## TG 61:1

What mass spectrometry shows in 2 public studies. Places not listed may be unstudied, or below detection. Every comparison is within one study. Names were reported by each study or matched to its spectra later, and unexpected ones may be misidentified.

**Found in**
  Hep3B cells (Homo sapiens); 1 study
  inguinal adipose tissue (Mus musculus); 1 study
  perigonadal adipose tissue (Mus musculus); 1 study

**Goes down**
  oleic acid (24 h) vs basal medium, in wild-type PNPLA3 cells [human Hep3B cells expressing wild-type PNPLA3]: 1.5× (n=12)